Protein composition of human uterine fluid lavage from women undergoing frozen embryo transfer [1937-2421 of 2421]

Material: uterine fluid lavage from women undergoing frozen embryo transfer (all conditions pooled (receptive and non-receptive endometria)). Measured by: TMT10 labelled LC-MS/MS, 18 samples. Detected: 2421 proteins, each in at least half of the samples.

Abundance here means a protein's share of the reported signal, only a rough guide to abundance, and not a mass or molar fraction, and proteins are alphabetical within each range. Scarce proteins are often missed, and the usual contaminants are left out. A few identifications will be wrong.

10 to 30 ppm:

Utp12 domain-containing protein (A0A096LPI6)
ABCF1
ABI1
ACAA1
ACOT7
ACSL5
ADISSP
ADRM1
AGR3
AK3
ALCAM
ALDH1L1
ALOX15B
ANO6
ANXA8L1
AOC1
AP2S1
AP3D1
APBB1IP
APP
ARHGAP30
ARHGAP4
ARHGAP45
ARL6IP5
ASS1
ATG3
ATG7
ATP2B2
ATP2B4
ATP6V1C1
ATP8A1
B3GNT2
BCAM
BCLAF1
BICDL2
BST2
BUB3
C2
CAMK1D
CARS1
CBFB
CBX3
CCAR2
CCL20
CD101
CD163
CD248
CD2AP
CEACAM1
CIRBP
CLN5
CNPY3
COASY
COL14A1
COPS2
COPS4
COPS7B
COPS8
COX7A2
COX7C
CR1
CRLF3
CRP
CRYBG2
CSF1
CTBP2
CUL4B
CYBRD1
CYP4F2
CZIB
DDRGK1
DEFB1
DERA
DHRS7
DOCK2
DPYSL3
DUSP3
DUT
DYNC1LI1
EFNB1
EFTUD2
EHD2
EIF3E
EIF3F
EIF5
ELMO2
ENPP4
ENTPD3
EPPK1
EPS8
ETFA
ETFB
F9
FAM3D
FAM83H
FBL
FBLN2
FCAR
FCGR3B
FKBP2
FMC1
FUT3
G3BP1
GALNT1
GALNT2
GBP1
GCLM
GCNT1
GET3
GGPS1
GLA
GLB1
GNG12
GOLPH3
GPRC5A
H1-1
HBG2
HCK
HECTD1
HLA-A
HLA-E
HMOX1
HNRNPH3
HOMER2
HRAS
HSPA1L
HSPE1-MOB4
ICAM1
IDE
IFI16
IGBP1
IGFBP6
IGHV1-24
IGHV1-3
IGHV1-46
IGHV3-13
IGHV3-43
IGKV1-27
IGKV1-8
IGKV1-9
IGLV3-25
IL4I1
IMMT
ITGAX
ITGB4
KIF23
KPNA3
KRAS
V-SNARE coiled-coil homology domain-containing protein (L7N2F9)
LAMA3
LBR
LOXL4
LRP1
LY75
MAGT1
MAN2B1
MANBA
MAP7D1
MAPK13
MASP1
MAST4
MEGF8
MIX23
MMP25
MOB1B
MPI
MT1E
MT1F
MYADM
MYLK
MYO1G
NADK
NAE1
NAGLU
NAP1L1
NAPG
NAXD
NAXE
NDUFS1
NID1
NME1
NMI
NNT
NOTCH2
NUDT1
NUDT2
NUDT3
OGDH
OGFR
OSBPL8
P4HA1
PADI1
PAK1
PAXX
PBDC1
PEDS1-UBE2V1
PGGT1B
PGM2L1
PGRMC2
PHACTR2
PLAA
PLCD1
PML
PPID
PPM1G
PPME1
PPP1CB
PPP2R2A
PREX1
PRG2
PRKCB
PRPS1
PRRC2A
PRSS57
PRXL2A
PSMC3
PTN
PURB
QARS
RAB22A
RAB35
ROCK2
RPLP1
RPN2
RRAS
SAA1
SAE1
SAR1B
SART1
SASH1
SCAMP4
SDR9C7
SEC23A
SEC61B
SEPHS1
SERPINA11
SF3A1
SF3B3
SF3B6
SHISA5
SHMT1
SLC25A1
SLC38A10
SMC3
SMIM22
SMPDL3A
SNRPB2
SNRPG
SNU13
SNX5
SPINK2
SPON2
SPP1
SPR
SQOR
SRP54
SRP68
SSH3
STAT1
STING1
STK10
SUCLG1
SUMO1
SWAP70
SYNGR1
SYPL1
TCIRG1
THY1
TIA1
TLE3
TMC4
TMC5
TMED2
TMED4
TMEM43
TMPRSS13
TNFAIP2
TOMM70
TPR
TRAPPC3
TRIM25
TUBB2A
TUBB3
TUBB6
TWSG1
TXNDC12
UBA2
UBA3
UBE2D1
UBE2K
UBE2V1
UBLCP1
UBQLN1
UCHL3
UGGT1
UPF1
VDAC3
VPS25
VPS26B
VPS28
VPS4A
WFS1
WIPF1
WNK1
XRN2
YES1
YKT6
ZNF207

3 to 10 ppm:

A4GALT
ACP2
ACSF2
ADAR
ADD3
ALDH3A1
ANKFY1
AP2A2
APOL2
APPL2
ARAP1
ARHGAP9
ARK2N
ARL6IP4
ARL8A
ARMT1
ASAP1
ASMTL
ATP5PB
ATP5PF
ATP5PO
cDNA FLJ60124, highly similar to Mitochondrial dicarboxylate carrier (B4DLN1)
C16orf89
C1QBP
CA3
CAMK2B
CAVIN1
CD38
CD99
CDK5
CGNL1
COMP
COPE
CRISPLD1
CRMP1
CSNK2A1
CSNK2B
CXCL2
DAZAP1
DDX39A
DLG1
Transmembrane 9 superfamily member (E9PSI1)
EIF2B4
EML4
ENO2
EPB41L3
F11
FABP5P3
FAM98B
FARP1
FHL1
FOLR3
GCN1
GNAI1
GRK2
H2AC4
H6PD
HDDC2
HGFAC
HIBCH
HK2
HLA-DPB1
HMGCS1
HPGD
IGHV1-8
IL1R2
IPO7
IQGAP3
IRGQ
KCTD14
KLK12
LAMC1
LAMC2
LAMTOR1
LAMTOR3
LGALSL
LRPPRC
LYPLAL1
MAP1B
MATN2
MCTS1
MLEC
MPP7
MXRA5
MYO1E
NADSYN1
NBEAL2
NBL1
NCKAP1
OLFML3
PABPC4
PFKM
PLPBP
PMVK
POTEI
POTEJ
PPP3CB
PRKAG1
PRMT1
PSMD8
PSME3
PSPC1
PTTG1IP
RANBP3
RANBP9
RBM15
RBM25
RBM47
RNASE7
RPL32
SCAMP3
SCRN2
SDR16C5
SEC23B
SEC23IP
SEC24D
SF3A2
SFRP1
SKIC3
SLC25A13
SLC47A1
SNCG
SNX27
SORBS2
SORBS3
SPECC1L
SPINT3
SRRM1
SSRP1
STBD1
STK26
STRN
SUGT1
TBCC
TMEM132A
TNXB
TRAP1
TRIOBP
TUBB8
UBA5
UFL1
USP15
USP47
VBP1
VWF
WASHC5

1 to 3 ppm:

receptor protein-tyrosine kinase (A0A0B4J203)
ACTR10
AHSP
ARHGEF18
BABAM1
BAG5
CELF1
CFL2
COL4A2
ELMO1
ESYT1
GRK6
GSTM2
H2AC21
LAMB2
MAP7
NIPSNAP1
NIPSNAP3A
RPE
SELENOF
SPN
SRSF6
STT3B
SULT1A3
SURF4
TNPO2
TOP1
VAMP3

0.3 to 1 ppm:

ASPH
PRPF8

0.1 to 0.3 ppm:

MAPKAPK3